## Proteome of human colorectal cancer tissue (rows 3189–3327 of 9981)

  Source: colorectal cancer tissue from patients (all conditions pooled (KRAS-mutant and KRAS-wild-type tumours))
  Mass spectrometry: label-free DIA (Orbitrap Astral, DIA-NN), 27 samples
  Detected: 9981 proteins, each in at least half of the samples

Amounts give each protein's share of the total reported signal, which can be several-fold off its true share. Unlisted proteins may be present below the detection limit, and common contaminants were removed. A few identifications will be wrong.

3189. NT5C [33 ppm]
3190. KLHDC4 [33 ppm]
3191. PYCR3 [33 ppm]
3192. OCLN [33 ppm]
3193. MRPS5 [33 ppm]
3194. RRP12 [33 ppm]
3195. TNFAIP3 [33 ppm]
3196. SDC1 [33 ppm]
3197. BDP1 [33 ppm, detected in 26 of 27]
3198. C2 [33 ppm]
3199. DCUN1D1 [32 ppm]
3200. RRP9 [32 ppm]
3201. SCIN [32 ppm]
3202. HEPH [32 ppm]
3203. TRAPPC2L [32 ppm]
3204. CLASP1 [32 ppm]
3205. QKI [32 ppm]
3206. CLDN3 [32 ppm]
3207. BCAS2 [32 ppm]
3208. BNIP1 [32 ppm]
3209. DPAGT1 [32 ppm]
3210. OSBP2 [32 ppm]
3211. CA13 [32 ppm]
3212. ABAT [32 ppm]
3213. STAT5B [32 ppm]
3214. MRPS6 [32 ppm]
3215. RARS2 [32 ppm]
3216. TGOLN2 [32 ppm]
3217. PTGS1 [32 ppm]
3218. PNPO [32 ppm]
3219. ATAD3B [32 ppm]
3220. TMED8 [32 ppm]
3221. SHMT1 [32 ppm]
3222. HECTD3 [32 ppm]
3223. DRG2 [32 ppm]
3224. GGA1 [32 ppm]
3225. FNTA [32 ppm]
3226. GPAA1 [32 ppm]
3227. MRPL43 [32 ppm]
3228. RRAGC [32 ppm]
3229. NUP85 [32 ppm]
3230. DUSP23 [32 ppm]
3231. DGKH [32 ppm]
3232. MRC2 [32 ppm]
3233. ADA [32 ppm]
3234. GNG10 [32 ppm]
3235. PDS5B [32 ppm]
3236. RRM2 [32 ppm]
3237. TMEM165 [32 ppm]
3238. FXR2 [32 ppm]
3239. EPN1 [32 ppm]
3240. LEMD3 [32 ppm]
3241. DAP3 [32 ppm]
3242. AHDC1 [32 ppm]
3243. ALG11 [32 ppm]
3244. SLTM [32 ppm]
3245. PRCP [32 ppm]
3246. GPHN [32 ppm]
3247. OLFML3 [32 ppm]
3248. MRPL40 [32 ppm]
3249. PLVAP [32 ppm]
3250. POLDIP3 [32 ppm]
3251. HSPA14 [32 ppm]
3252. POLR2J [32 ppm]
3253. GPX8 [31 ppm]
3254. EIPR1 [31 ppm]
3255. CDIPT [31 ppm]
3256. COMMD10 [31 ppm]
3257. MECR [31 ppm]
3258. MTHFD1L [31 ppm]
3259. WDR5 [31 ppm]
3260. ATRX [31 ppm]
3261. NCOA5 [31 ppm]
3262. UBXN4 [31 ppm]
3263. MMAB [31 ppm]
3264. COG1 [31 ppm]
3265. TACC2 [31 ppm]
3266. SERPINE2 [31 ppm]
3267. MCEE [31 ppm]
3268. NELFB [31 ppm]
3269. SH3BP1 [31 ppm]
3270. ACBD5 [31 ppm]
3271. DCK [31 ppm]
3272. MSTO1 [31 ppm]
3273. COA4 [31 ppm]
3274. ARHGEF10L [31 ppm]
3275. TM9SF1 [31 ppm]
3276. ICAM3 [31 ppm]
3277. TLR3 [31 ppm]
3278. NUP43 [31 ppm]
3279. SLC30A7 [31 ppm]
3280. MIPEP [31 ppm]
3281. CES1P1 [31 ppm]
3282. PAWR [31 ppm]
3283. MSRB2 [31 ppm]
3284. NRP1 [31 ppm]
3285. DNAJB4 [31 ppm]
3286. DIDO1 [31 ppm]
3287. DPYD [31 ppm]
3288. IRGQ [31 ppm]
3289. PIP4K2A [31 ppm]
3290. MCFD2 [31 ppm]
3291. PFDN4 [31 ppm]
3292. TRPM4 [31 ppm]
3293. PARP9 [31 ppm]
3294. SEC24B [31 ppm]
3295. ELAPOR1 [31 ppm]
3296. ZPR1 [31 ppm]
3297. PTP4A1 [31 ppm]
3298. ABCF2 [31 ppm]
3299. GTF2F1 [31 ppm]
3300. RAB5IF [31 ppm]
3301. YIPF5 [31 ppm]
3302. BCCIP [31 ppm]
3303. RFC4 [31 ppm]
3304. MTHFD2 [31 ppm]
3305. GRK6 [31 ppm]
3306. NELFCD [31 ppm]
3307. CGN [31 ppm]
3308. GOSR1 [31 ppm]
3309. ALG2 [31 ppm]
3310. ATP2B1 [31 ppm]
3311. C8B [31 ppm]
3312. LUC7L3 [31 ppm]
3313. ISG20L2 [31 ppm]
3314. DOCK7 [31 ppm]
3315. C6 [31 ppm]
3316. WASL [31 ppm]
3317. FCGR2A [31 ppm]
3318. PLRG1 [31 ppm]
3319. NOL6 [31 ppm]
3320. PRXL2B [31 ppm]
3321. PTGIS [31 ppm]
3322. WAS [31 ppm]
3323. GALNS [31 ppm]
3324. ATP6V1C1 [31 ppm]
3325. NFYC [31 ppm]
3326. CMC2 [31 ppm]
3327. DOCK1 [31 ppm]